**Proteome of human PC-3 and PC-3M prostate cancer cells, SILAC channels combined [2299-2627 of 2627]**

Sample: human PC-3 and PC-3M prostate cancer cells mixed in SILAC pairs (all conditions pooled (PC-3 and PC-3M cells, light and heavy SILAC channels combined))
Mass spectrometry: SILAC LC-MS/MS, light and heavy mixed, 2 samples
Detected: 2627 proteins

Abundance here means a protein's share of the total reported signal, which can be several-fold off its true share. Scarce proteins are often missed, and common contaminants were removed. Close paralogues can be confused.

| gene | protein | share (ppm) | seen in |
| --- | --- | --- | --- |
| WDR33 | pre-mRNA 3' end processing protein WDR33 | 4.2 | 2/2 |
| ELMO2 | Engulfment and cell motility protein 2 | 4.2 | 2/2 |
| NFKB1 | Nuclear factor NF-kappa-B p105 subunit | 4.2 | 2/2 |
| NBAS | NBAS subunit of NRZ tethering complex | 4.2 | 2/2 |
| RCC1L | RCC1-like G exchanging factor-like protein | 4.2 | 2/2 |
| DCTN5 | Dynactin subunit 5 | 4.2 | 2/2 |
| TPM3 | Tropomyosin 3 | 4.2 | 1/2 |
| STK4 | Serine/threonine-protein kinase 4 | 4.2 | 2/2 |
| DIMT1 | Dimethyladenosine transferase | 4.1 | 2/2 |
| TK1 | Thymidine kinase, cytosolic | 4.1 | 2/2 |
| SMARCD1 | SWI/SNF-related matrix-associated actin-dependent regulator of chromatin subfamily D member 1 | 4.1 | 2/2 |
| KDM3B | Lysine-specific demethylase 3B | 4.1 | 2/2 |
| C2CD5 | C2 domain-containing protein 5 | 4.1 | 2/2 |
| NCLN | BOS complex subunit NCLN | 4.1 | 2/2 |
| CTBP1 | C-terminal-binding protein 1 | 4.1 | 2/2 |
| IMPDH1 | Inosine-5'-monophosphate dehydrogenase 1 | 4.1 | 2/2 |
| CCDC43 | Coiled-coil domain-containing protein 43 | 4.1 | 2/2 |
| GLRX5 | Glutaredoxin-related protein 5, mitochondrial | 4.1 | 2/2 |
| MED16 | Mediator of RNA polymerase II transcription subunit 16 | 4.1 | 2/2 |
| CROT | Peroxisomal carnitine O-octanoyltransferase | 4.1 | 2/2 |
| CNN2 | Calponin-2 | 4.1 | 2/2 |
| PDCL3 | Phosducin-like protein 3 | 4 | 2/2 |
| MAGED1 | Melanoma-associated antigen D1 | 4 | 2/2 |
| POLE | DNA polymerase epsilon catalytic subunit A | 4 | 2/2 |
| LYPLA2 | Acyl-protein thioesterase 2 | 4 | 1/2 |
| CHD1L | Chromodomain-helicase-DNA-binding protein 1-like | 4 | 2/2 |
| TBC1D5 | TBC1 domain family member 5 | 4 | 2/2 |
| SUPT5H | Transcription elongation factor SPT5 | 4 | 2/2 |
| FHOD1 | FH1/FH2 domain-containing protein 1 | 4 | 2/2 |
| CLGN | Calmegin | 4 | 2/2 |
| PCNP | PEST proteolytic signal-containing nuclear protein | 4 | 2/2 |
| DOCK5 | Dedicator of cytokinesis protein 5 | 4 | 2/2 |
| TRAF2 | TNF receptor-associated factor 2 | 3.9 | 2/2 |
| PDXDC1 | Pyridoxal-dependent decarboxylase domain-containing protein 1 | 3.9 | 2/2 |
| RCL1 | RNA 3'-terminal phosphate cyclase-like protein | 3.9 | 2/2 |
| PHF2 | Lysine-specific demethylase PHF2 | 3.9 | 2/2 |
| CHAMP1 | Chromosome alignment-maintaining phosphoprotein 1 | 3.9 | 2/2 |
| PPID | Peptidyl-prolyl cis-trans isomerase D | 3.9 | 2/2 |
| COMMD3/BMI1 | COMM domain-containing protein 3 | 3.9 | 2/2 |
| RPRD2 | Regulation of nuclear pre-mRNA domain-containing protein 2 | 3.9 | 2/2 |
| INTS7 | Integrator complex subunit 7 | 3.9 | 2/2 |
| VPS16 | Vacuolar protein sorting-associated protein 16 homolog | 3.9 | 2/2 |
| ENDOD1 | Endonuclease domain-containing 1 protein | 3.9 | 2/2 |
| SLC1A3 | Excitatory amino acid transporter 1 | 3.9 | 2/2 |
| ARHGAP35 | Rho GTPase-activating protein 35 | 3.9 | 2/2 |
| YTHDF1 | YTH domain-containing family protein 1 | 3.9 | 1/2 |
| NHLRC2 | NHL repeat-containing protein 2 | 3.8 | 2/2 |
| RB1 | Retinoblastoma-associated protein | 3.8 | 1/2 |
| GALK2 | N-acetylgalactosamine kinase | 3.8 | 2/2 |
| KMT2A | Histone-lysine N-methyltransferase 2A | 3.8 | 2/2 |
| TNS3 | Tensin-3 | 3.8 | 2/2 |
| NUFIP2 | FMR1-interacting protein NUFIP2 | 3.8 | 2/2 |
| RAD23A | UV excision repair protein RAD23 homolog A | 3.8 | 1/2 |
| SNRNP27 | U4/U6.U5 small nuclear ribonucleoprotein 27 kDa protein | 3.8 | 2/2 |
| EIF2AK4 | eIF-2-alpha kinase GCN2 | 3.8 | 2/2 |
| HSD17B11 | Estradiol 17-beta-dehydrogenase 11 | 3.8 | 2/2 |
| USP36 | Ubiquitin carboxyl-terminal hydrolase 36 | 3.8 | 2/2 |
| ATP2B4 | Plasma membrane calcium-transporting ATPase 4 | 3.8 | 2/2 |
| RPF2 | Ribosome production factor 2 homolog | 3.7 | 1/2 |
| TIMM8B | Mitochondrial import inner membrane translocase subunit Tim8 B | 3.7 | 2/2 |
| STMN2 | Stathmin-2 | 3.7 | 2/2 |
| LRRC8A | Volume-regulated anion channel subunit LRRC8A | 3.6 | 1/2 |
| XAB2 | Pre-mRNA-splicing factor SYF1 | 3.6 | 2/2 |
| TPM4/TPM2 | Tropomyosin alpha-4 chain | 3.6 | 1/2 |
| GYS1 | Glycogen [starch] synthase, muscle | 3.6 | 1/2 |
| ANLN | Anillin | 3.6 | 2/2 |
| PEG10 | Retrotransposon-derived protein PEG10 | 3.6 | 2/2 |
| STRIP1/STRIP2 | Striatin-interacting protein 1 | 3.6 | 2/2 |
| MTOR | Serine/threonine-protein kinase mTOR | 3.6 | 2/2 |
| ANKFY1 | Rabankyrin-5 | 3.5 | 2/2 |
| GRPEL2 | GrpE protein homolog 2, mitochondrial | 3.5 | 2/2 |
| MET | Hepatocyte growth factor receptor | 3.5 | 2/2 |
| NSD2 | Histone-lysine N-methyltransferase NSD2 | 3.5 | 2/2 |
| GADD45GIP1 | Large ribosomal subunit protein mL64 | 3.5 | 2/2 |
| MYO5A | Unconventional myosin-Va | 3.5 | 2/2 |
| SURF2 | Surfeit locus protein 2 | 3.5 | 2/2 |
| NFXL1 | NF-X1-type zinc finger protein NFXL1 | 3.4 | 2/2 |
| AGPAT5 | 1-acyl-sn-glycerol-3-phosphate acyltransferase epsilon | 3.4 | 2/2 |
| NCK1 | SH2/SH3 adapter protein NCK1 | 3.4 | 2/2 |
| HSDL1 | Inactive hydroxysteroid dehydrogenase-like protein 1 | 3.4 | 2/2 |
| MIPEP | Mitochondrial intermediate peptidase | 3.4 | 2/2 |
| GOLGA4 | Golgin subfamily A member 4 | 3.4 | 2/2 |
| PHKA1 | Phosphorylase b kinase regulatory subunit alpha, skeletal muscle isoform | 3.4 | 2/2 |
| MRPL28 | Large ribosomal subunit protein bL28m | 3.4 | 2/2 |
| KNOP1 | Lysine-rich nucleolar protein 1 | 3.4 | 1/2 |
| SAAL1 | Protein SAAL1 | 3.4 | 2/2 |
| RAC3 | Ras-related C3 botulinum toxin substrate 3 | 3.4 | 2/2 |
| BCR | Breakpoint cluster region protein | 3.3 | 2/2 |
| THNSL1 | Threonine synthase-like 1 | 3.3 | 2/2 |
| GPKOW | G-patch domain and KOW motifs-containing protein | 3.3 | 2/2 |
| UTP25 | U3 small nucleolar RNA-associated protein 25 homolog | 3.3 | 2/2 |
| TMED4 | Transmembrane emp24 domain-containing protein 4 | 3.3 | 1/2 |
| GNS | N-acetylglucosamine-6-sulfatase | 3.3 | 2/2 |
| USP54 | Ubiquitin carboxyl-terminal hydrolase 54 | 3.3 | 2/2 |
| NEFL | Neurofilament light polypeptide | 3.3 | 2/2 |
| MRI1 | Methylthioribose-1-phosphate isomerase | 3.3 | 1/2 |
| RPL26L1 | Ribosomal protein uL24-like | 3.3 | 1/2 |
| SUPT6H | Transcription elongation factor SPT6 | 3.3 | 2/2 |
| CIP2A | Protein CIP2A | 3.3 | 2/2 |
| XPO6 | Exportin-6 | 3.3 | 2/2 |
| MRPL11 | Large ribosomal subunit protein uL11m | 3.3 | 2/2 |
| EPS8 | Epidermal growth factor receptor kinase substrate 8 | 3.3 | 2/2 |
| RPA3 | Replication protein A 14 kDa subunit | 3.2 | 2/2 |
| WDR74 | WD repeat-containing protein 74 | 3.2 | 2/2 |
| EDC3 | Enhancer of mRNA-decapping protein 3 | 3.2 | 2/2 |
| INTS9 | Integrator complex subunit 9 | 3.2 | 1/2 |
| RABEPK | Rab9 effector protein with kelch motifs | 3.2 | 1/2 |
| THOC7 | THO complex subunit 7 | 3.2 | 2/2 |
| TBC1D9B | TBC1 domain family member 9B | 3.2 | 2/2 |
| ADD1 | Alpha-adducin | 3.2 | 2/2 |
| ANAPC7 | Anaphase-promoting complex subunit 7 | 3.2 | 2/2 |
| UQCC1 | Ubiquinol-cytochrome c reductase complex assembly factor 1 | 3.2 | 2/2 |
| SCIN | Scinderin | 3.2 | 2/2 |
| EIF2B1 | Translation initiation factor eIF2B subunit alpha | 3.2 | 2/2 |
| CD2AP | CD2-associated protein | 3.2 | 2/2 |
| REPS1 | RalBP1-associated Eps domain-containing protein 1 | 3.1 | 2/2 |
| MRPL14 | Large ribosomal subunit protein uL14m | 3.1 | 2/2 |
| SYNE2 | Nesprin-2 | 3.1 | 1/2 |
| DNAAF10 | Dynein axonemal assembly factor 10 | 3.1 | 2/2 |
| IK | Protein Red | 3 | 2/2 |
| GAA | Lysosomal alpha-glucosidase | 3 | 2/2 |
| CWC27 | Spliceosome-associated protein CWC27 homolog | 3 | 2/2 |
| PUS1 | Pseudouridylate synthase 1 homolog | 3 | 2/2 |
| MAPK3 | Mitogen-activated protein kinase 3 | 3 | 1/2 |
| OSBPL6 | Oxysterol-binding protein-related protein 6 | 3 | 2/2 |
| MAP4K5 | Mitogen-activated protein kinase kinase kinase kinase 5 | 3 | 2/2 |
| MPHOSPH10 | U3 small nucleolar ribonucleoprotein protein MPP10 | 3 | 2/2 |
| ETHE1 | Persulfide dioxygenase ETHE1, mitochondrial | 2.9 | 1/2 |
| SLC25A4 | ADP/ATP translocase 1 | 2.9 | 1/2 |
| MRPL41 | Large ribosomal subunit protein mL41 | 2.9 | 2/2 |
| MMUT | Methylmalonyl-CoA mutase, mitochondrial | 2.9 | 1/2 |
| ERCC3 | General transcription and DNA repair factor IIH helicase/translocase subunit XPB | 2.9 | 2/2 |
| UBR2 | E3 ubiquitin-protein ligase UBR2 | 2.9 | 2/2 |
| SDCBP | Syntenin-1 | 2.9 | 1/2 |
| PHLDB2 | Pleckstrin homology-like domain family B member 2 | 2.9 | 2/2 |
| TEX10 | Testis-expressed protein 10 | 2.9 | 2/2 |
| C11orf54 | Ester hydrolase C11orf54 | 2.9 | 2/2 |
| ARRB1 | Beta-arrestin-1 | 2.9 | 2/2 |
| RBM26 | RNA-binding protein 26 | 2.8 | 2/2 |
| RAB9A | Ras-related protein Rab-9A | 2.8 | 2/2 |
| TAB1 | TGF-beta-activated kinase 1 and MAP3K7-binding protein 1 | 2.8 | 2/2 |
| PARP14 | Protein mono-ADP-ribosyltransferase PARP14 | 2.8 | 2/2 |
| NRP1 | Neuropilin-1 | 2.8 | 2/2 |
| RPS6KA5 | Ribosomal protein S6 kinase alpha-5 | 2.8 | 2/2 |
| PPFIBP1 | Liprin-beta-1 | 2.8 | 2/2 |
| SNX12 | Sorting nexin-12 | 2.8 | 2/2 |
| PPM1F | Protein phosphatase 1F | 2.7 | 2/2 |
| ARFGEF1 | Brefeldin A-inhibited guanine nucleotide-exchange protein 1 | 2.7 | 2/2 |
| SRSF8 | Serine/arginine-rich splicing factor 8 | 2.7 | 2/2 |
| COPS7A | COP9 signalosome complex subunit 7a | 2.7 | 2/2 |
| TRRAP | Transformation/transcription domain-associated protein | 2.7 | 2/2 |
| AFG2A | ATPase family gene 2 protein homolog A | 2.7 | 2/2 |
| RPRD1A | Regulation of nuclear pre-mRNA domain-containing protein 1A | 2.6 | 2/2 |
| MED23 | Mediator of RNA polymerase II transcription subunit 23 | 2.6 | 2/2 |
| ILKAP | Integrin-linked kinase-associated serine/threonine phosphatase 2C | 2.6 | 2/2 |
| MBLAC2 | Acyl-coenzyme A thioesterase MBLAC2 | 2.6 | 2/2 |
| ASAP1/ASAP2 | Arf-GAP with SH3 domain, ANK repeat and PH domain-containing protein 1 | 2.6 | 2/2 |
| DHX38 | Pre-mRNA-splicing factor ATP-dependent RNA helicase PRP16 | 2.6 | 2/2 |
| SMARCE1 | SWI/SNF-related matrix-associated actin-dependent regulator of chromatin subfamily E member 1 | 2.6 | 2/2 |
| MEPCE | 7SK snRNA methylphosphate capping enzyme | 2.6 | 2/2 |
| COIL | Coilin | 2.5 | 2/2 |
| TCIRG1 | V-type proton ATPase 116 kDa subunit a 3 | 2.5 | 2/2 |
| PDHX | Pyruvate dehydrogenase protein X component, mitochondrial | 2.5 | 1/2 |
| TUBGCP2 | Gamma-tubulin complex component 2 | 2.5 | 2/2 |
| ACTR1B | Beta-centractin | 2.5 | 1/2 |
| LPXN | Leupaxin | 2.5 | 2/2 |
| ANKHD1 | Ankyrin repeat and KH domain-containing protein 1 | 2.5 | 2/2 |
| PARP4 | Protein mono-ADP-ribosyltransferase PARP4 | 2.5 | 2/2 |
| CDK6 | Cyclin-dependent kinase 6 | 2.5 | 2/2 |
| FNTB | Protein farnesyltransferase subunit beta | 2.5 | 2/2 |
| HPS6 | BLOC-2 complex member HPS6 | 2.4 | 2/2 |
| PMM2 | Phosphomannomutase 2 | 2.4 | 2/2 |
| MSH3 | DNA mismatch repair protein Msh3 | 2.4 | 2/2 |
| OSBPL9 | Oxysterol-binding protein-related protein 9 | 2.4 | 2/2 |
| NEMF | Ribosome quality control complex subunit NEMF | 2.4 | 2/2 |
| LIMD1 | LIM domain-containing protein 1 | 2.4 | 2/2 |
| PPP2R5C | Serine/threonine-protein phosphatase 2A 56 kDa regulatory subunit gamma isoform | 2.4 | 2/2 |
| PGK2 | Phosphoglycerate kinase 2 | 2.3 | 2/2 |
| VASP | Vasodilator-stimulated phosphoprotein | 2.3 | 2/2 |
| KIF11 | Kinesin-like protein KIF11 | 2.3 | 2/2 |
| PLAT | Tissue-type plasminogen activator | 2.3 | 2/2 |
| BUD31 | Protein BUD31 homolog | 2.3 | 1/2 |
| DAXX | Death domain-associated protein 6 | 2.3 | 2/2 |
| NIBAN1 | Protein Niban 1 | 2.3 | 2/2 |
| ZNF525/ZNF888 | Zinc finger protein 525 | 2.3 | 2/2 |
| CLASP1 | CLIP-associating protein 1 | 2.2 | 2/2 |
| UPF2 | Regulator of nonsense transcripts 2 | 2.2 | 1/2 |
| SCAF11 | Protein SCAF11 | 2.2 | 2/2 |
| MRPL46 | Large ribosomal subunit protein mL46 | 2.2 | 2/2 |
| FAM114A1 | Protein NOXP20 | 2.2 | 2/2 |
| CRTC2 | CREB-regulated transcription coactivator 2 | 2.2 | 2/2 |
| MACROH2A2 | Core histone macro-H2A.2 | 2.2 | 2/2 |
| PREB | Guanine nucleotide-exchange factor SEC12 | 2.2 | 2/2 |
| DHX57 | Putative ATP-dependent RNA helicase DHX57 | 2.1 | 2/2 |
| KDSR | 3-ketodihydrosphingosine reductase | 2.1 | 2/2 |
| PDPR | Pyruvate dehydrogenase phosphatase regulatory subunit, mitochondrial | 2.1 | 2/2 |
| PTPN12 | Tyrosine-protein phosphatase non-receptor type 12 | 2.1 | 1/2 |
| NCOA3 | Nuclear receptor coactivator 3 | 2.1 | 2/2 |
| UBR1 | E3 ubiquitin-protein ligase UBR1 | 2 | 2/2 |
| KDM2A | Lysine-specific demethylase 2A | 2 | 1/2 |
| RNF114 | E3 ubiquitin-protein ligase RNF114 | 2 | 1/2 |
| PTPMT1 | Phosphatidylglycerophosphatase and protein-tyrosine phosphatase 1 | 2 | 2/2 |
| NACC1 | Nucleus accumbens-associated protein 1 | 2 | 2/2 |
| TKFC | Triokinase/FMN cyclase | 2 | 2/2 |
| CRBN | Protein cereblon | 2 | 2/2 |
| AFG2B | ATPase family gene 2 protein homolog B | 2 | 2/2 |
| METTL3 | N(6)-adenosine-methyltransferase catalytic subunit METTL3 | 2 | 2/2 |
| ECSIT | Evolutionarily conserved signaling intermediate in Toll pathway, mitochondrial | 1.9 | 2/2 |
| HGH1 | Protein HGH1 homolog | 1.9 | 2/2 |
| NUCB2 | Nucleobindin-2 | 1.9 | 2/2 |
| THOC1 | THO complex subunit 1 | 1.9 | 2/2 |
| KIF4A | Chromosome-associated kinesin KIF4A | 1.9 | 2/2 |
| MPG | DNA-3-methyladenine glycosylase | 1.9 | 2/2 |
| GTPBP10 | GTP-binding protein 10 | 1.8 | 2/2 |
| BCL2L13 | Bcl-2-like protein 13 | 1.8 | 2/2 |
| ATE1 | Arginyl-tRNA--protein transferase 1 | 1.8 | 2/2 |
| ORC4 | Origin recognition complex subunit 4 | 1.8 | 2/2 |
| PLEKHG3 | Pleckstrin homology domain-containing family G member 3 | 1.8 | 2/2 |
| MTCL1/MTCL3 | Microtubule cross-linking factor 1 | 1.8 | 2/2 |
| XRN1 | 5'-3' exoribonuclease 1 | 1.8 | 2/2 |
| TMEM214 | Transmembrane protein 214 | 1.8 | 2/2 |
| DYNLL2 | Dynein light chain 2, cytoplasmic | 1.8 | 1/2 |
| PHF14 | PHD finger protein 14 | 1.8 | 2/2 |
| SMARCAD1 | SWI/SNF-related matrix-associated actin-dependent regulator of chromatin subfamily A containing DEAD/H box 1 | 1.7 | 2/2 |
| DOCK10 | Dedicator of cytokinesis protein 10 | 1.7 | 2/2 |
| ECHDC1 | Ethylmalonyl-CoA decarboxylase | 1.7 | 2/2 |
| MYO18A | Unconventional myosin-XVIIIa | 1.7 | 2/2 |
| UBXN7 | UBX domain-containing protein 7 | 1.7 | 1/2 |
| ZC3H4 | Zinc finger CCCH domain-containing protein 4 | 1.7 | 2/2 |
| ITPR1 | Inositol 1,4,5-trisphosphate-gated calcium channel ITPR1 | 1.6 | 2/2 |
| PPIL2 | RING-type E3 ubiquitin-protein ligase PPIL2 | 1.6 | 2/2 |
| STEAP1B/STEAP1 | STEAP family member 1B | 1.6 | 1/2 |
| SELENOF | Selenoprotein F | 1.6 | 2/2 |
| ARMT1 | Damage-control phosphatase ARMT1 | 1.6 | 2/2 |
| DYNC2H1 | Cytoplasmic dynein 2 heavy chain 1 | 1.6 | 2/2 |
| TAF2 | Transcription initiation factor TFIID subunit 2 | 1.6 | 2/2 |
| SYNJ2 | Synaptojanin-2 | 1.6 | 1/2 |
| DDX41 | Probable ATP-dependent RNA helicase DDX41 | 1.5 | 2/2 |
| VCPIP1 | Deubiquitinating protein VCPIP1 | 1.5 | 2/2 |
| ANAPC2 | Anaphase-promoting complex subunit 2 | 1.5 | 2/2 |
| PPIH | Peptidyl-prolyl cis-trans isomerase H | 1.5 | 1/2 |
| STRN | Striatin | 1.5 | 2/2 |
| MED14 | Mediator of RNA polymerase II transcription subunit 14 | 1.4 | 2/2 |
| TRIM26 | Tripartite motif-containing protein 26 | 1.4 | 2/2 |
| SPIRE1 | Protein spire homolog 1 | 1.4 | 2/2 |
| GPAT3 | Glycerol-3-phosphate acyltransferase 3 | 1.4 | 2/2 |
| IQGAP3 | Ras GTPase-activating-like protein IQGAP3 | 1.4 | 2/2 |
| SMG1 | Serine/threonine-protein kinase SMG1 | 1.4 | 2/2 |
| ATP6V1E1 | V-type proton ATPase subunit E 1 | 1.4 | 2/2 |
| RALB | Ras-related protein Ral-B | 1.4 | 1/2 |
| UBP1 | Upstream-binding protein 1 | 1.4 | 2/2 |
| DCXR | L-xylulose reductase | 1.4 | 2/2 |
| RRN3/RRN3P1 | RNA polymerase I-specific transcription initiation factor RRN3 | 1.4 | 2/2 |
| EHHADH | Peroxisomal bifunctional enzyme | 1.4 | 2/2 |
| DCUN1D1 | DCN1-like protein 1 | 1.4 | 2/2 |
| DHX8 | ATP-dependent RNA helicase DHX8 | 1.3 | 2/2 |
| RNF40 | E3 ubiquitin-protein ligase BRE1B | 1.3 | 1/2 |
| NUP42 | Nucleoporin NUP42 | 1.3 | 2/2 |
| DMAP1 | DNA methyltransferase 1-associated protein 1 | 1.3 | 1/2 |
| PLK1 | Serine/threonine-protein kinase PLK1 | 1.2 | 1/2 |
| RBSN | Rabenosyn-5 | 1.2 | 2/2 |
| SPTBN2 | Spectrin beta chain, non-erythrocytic 2 | 1.2 | 2/2 |
| CHD3 | Chromodomain-helicase-DNA-binding protein 3 | 1.2 | 1/2 |
| ZMYM2 | Zinc finger MYM-type protein 2 | 1.2 | 2/2 |
| DDRGK1 | DDRGK domain-containing protein 1 | 1.2 | 2/2 |
| MYCBP2 | E3 ubiquitin-protein ligase MYCBP2 | 1.2 | 1/2 |
| LEMD2 | LEM domain-containing protein 2 | 1.1 | 2/2 |
| YRDC | Threonylcarbamoyl-AMP synthase | 1.1 | 1/2 |
| METAP2 | Methionine aminopeptidase 2 | 1.1 | 2/2 |
| CDC23 | Cell division cycle protein 23 homolog | 1.1 | 1/2 |
| EPHX2 | Bifunctional epoxide hydrolase 2 | 1.1 | 2/2 |
| LRWD1 | Leucine-rich repeat and WD repeat-containing protein 1 | 1.1 | 2/2 |
| GSDME | Gasdermin-E | 1.1 | 1/2 |
| GPD1L | Glycerol-3-phosphate dehydrogenase 1-like protein | 1.1 | 1/2 |
| SRSF4 | Serine/arginine-rich splicing factor 4 | 1.1 | 2/2 |
| BCAR3 | Breast cancer anti-estrogen resistance protein 3 | 1.1 | 1/2 |
| ALDH5A1 | Succinate-semialdehyde dehydrogenase, mitochondrial | 1 | 2/2 |
| HSPA1L | Heat shock 70 kDa protein 1-like | 1 | 2/2 |
| AASDHPPT | L-aminoadipate-semialdehyde dehydrogenase-phosphopantetheinyl transferase | 1 | 2/2 |
| RTF2 | Replication termination factor 2 | 0.97 | 2/2 |
| TBCE | Tubulin-specific chaperone E | 0.93 | 2/2 |
| ATM | Serine-protein kinase ATM | 0.93 | 2/2 |
| FAM120C | Constitutive coactivator of PPAR-gamma-like protein 2 | 0.91 | 2/2 |
| TAGLN3 | Transgelin-3 | 0.9 | 1/2 |
| PRKAR1B | cAMP-dependent protein kinase type I-beta regulatory subunit | 0.88 | 2/2 |
| FANCI | Fanconi anemia group I protein | 0.88 | 1/2 |
| KIF3A/KIF6/KIF4B | Kinesin-like protein KIF3A | 0.88 | 1/2 |
| KATNA1 | Katanin p60 ATPase-containing subunit A1 | 0.87 | 2/2 |
| LMBR1/LMBR1L | Limb region 1 protein homolog | 0.84 | 2/2 |
| HOOK1 | Protein Hook homolog 1 | 0.84 | 2/2 |
| NAPA | Alpha-soluble NSF attachment protein | 0.81 | 1/2 |
| SKP2 | S-phase kinase-associated protein 2 | 0.8 | 2/2 |
| CHD2 | Chromodomain-helicase-DNA-binding protein 2 | 0.78 | 1/2 |
| ZGPAT | Zinc finger CCCH-type with G patch domain-containing protein | 0.77 | 2/2 |
| RAD50 | DNA repair protein RAD50 | 0.75 | 1/2 |
| ANP32E | Acidic leucine-rich nuclear phosphoprotein 32 family member E | 0.75 | 1/2 |
| SMAD2 | Mothers against decapentaplegic homolog 2 | 0.73 | 2/2 |
| SMAD5 | Mothers against decapentaplegic homolog 5 | 0.73 | 2/2 |
| ZBTB33 | Transcriptional regulator Kaiso | 0.73 | 2/2 |
| LRRC20 | Leucine-rich repeat-containing protein 20 | 0.71 | 2/2 |
| RAB5A/RAB5C | Ras-related protein Rab-5A | 0.7 | 2/2 |
| GTF2H1 | General transcription factor IIH subunit 1 | 0.7 | 2/2 |
| NDUFAF7 | Protein arginine methyltransferase NDUFAF7, mitochondrial | 0.7 | 2/2 |
| RIPOR1 | Rho family-interacting cell polarization regulator 1 | 0.69 | 2/2 |
| SRCAP | Helicase SRCAP | 0.67 | 2/2 |
| EFL1 | Elongation factor-like GTPase 1 | 0.64 | 1/2 |
| PPP2R1B | Serine/threonine-protein phosphatase 2A 65 kDa regulatory subunit A beta isoform | 0.63 | 2/2 |
| TBC1D13 | TBC1 domain family member 13 | 0.62 | 2/2 |
| ERC1 | ELKS/Rab6-interacting/CAST family member 1 | 0.59 | 2/2 |
| SIRT1 | NAD-dependent protein deacetylase sirtuin-1 | 0.59 | 2/2 |
| FPGS | Folylpolyglutamate synthase, mitochondrial | 0.58 | 2/2 |
| ALDH1A2 | Retinal dehydrogenase 2 | 0.55 | 1/2 |
| MICAL3 | [F-actin]-monooxygenase MICAL3 | 0.51 | 1/2 |
| EHBP1L1 | EH domain-binding protein 1-like protein 1 | 0.51 | 1/2 |
| CYFIP2 | Cytoplasmic FMR1-interacting protein | 0.5 | 1/2 |
| PIPSL | Putative PIP5K1A and PSMD4-like protein | 0.46 | 2/2 |
| TBL1X | F-box-like/WD repeat-containing protein TBL1X | 0.45 | 1/2 |
| RICTOR | Rapamycin-insensitive companion of mTOR | 0.44 | 2/2 |
| UBQLN4 | Ubiquilin-4 | 0.41 | 1/2 |
| HEATR5B | HEAT repeat-containing protein 5B | 0.35 | 1/2 |
| THG1L | Probable tRNA(His) guanylyltransferase | 0.26 | 1/2 |
| AACS | Acetoacetyl-CoA synthetase | 0.25 | 1/2 |
| XRCC4 | DNA repair protein XRCC4 | 0.22 | 1/2 |
| RPS6KA4 | Ribosomal protein S6 kinase alpha-4 | 0.15 | 1/2 |
| GRIPAP1 | GRIP1-associated protein 1 | 0.15 | 1/2 |
| SUFU | Suppressor of fused homolog | 0.14 | 1/2 |
| CORO2A | Coronin-2A | 0.079 | 1/2 |
| PAN2 | PAN2-PAN3 deadenylation complex catalytic subunit PAN2 | 0.051 | 1/2 |
| CGAS | Cyclic GMP-AMP synthase | 0.025 | 1/2 |